== Rattus norvegicus Cltrn – Collectrin ==

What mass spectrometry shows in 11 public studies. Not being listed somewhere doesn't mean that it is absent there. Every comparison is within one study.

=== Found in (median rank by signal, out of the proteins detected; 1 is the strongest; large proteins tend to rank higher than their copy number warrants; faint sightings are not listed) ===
kidney tubules  rank 360 of 5900 (1 study)
urine  rank 220 of 1900 (1 study)
kidney  rank 580 of 4000 (6 studies, 460 to 1100)
INS-1E cells  rank 1100 of 10000 (1 study)
INS-1 832/13 cells  rank 1000 of 3200 (1 study)
glomerulus  rank 2300 of 6200 (1 study)
INS-1 cells  rank 2600 of 5000 (1 study)

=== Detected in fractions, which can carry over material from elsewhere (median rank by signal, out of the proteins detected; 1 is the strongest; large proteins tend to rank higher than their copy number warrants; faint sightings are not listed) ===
INS-1E cells, membranes  rank 660 of 9300 (1 study)
INS-1E cells, nucleus  rank 1300 of 9300 (1 study)

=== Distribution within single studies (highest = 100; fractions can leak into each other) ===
kidney 100
fractions of INS-1E cells: membranes 100, nucleus 64, whole 59, cytoplasm 4

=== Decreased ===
thapsigargin 200 nM (16 h) vs untreated [rat INS-1E insulinoma cells]: 2.8x (n=2)
thapsigargin 200 nM (24 h) vs untreated [rat INS-1E insulinoma cells]: 3.7x (n=2)

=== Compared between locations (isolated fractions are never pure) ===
cytoplasm vs total lysate [Rattus norvegicus INS-1E cells]: 17x lower (n=3)
kidney vs lung [Rattus norvegicus]: quantified only in kidney (n=8, technical repeats)
kidney vs liver [Rattus norvegicus]: quantified only in kidney (n=3)
tubules vs glomeruli, after ex vivo perifusion [Rattus norvegicus]: 34x higher (n=3)
lung vs kidney [Rattus norvegicus]: quantified only in kidney (n=4)
testis vs kidney [Rattus norvegicus]: quantified only in kidney (n=4)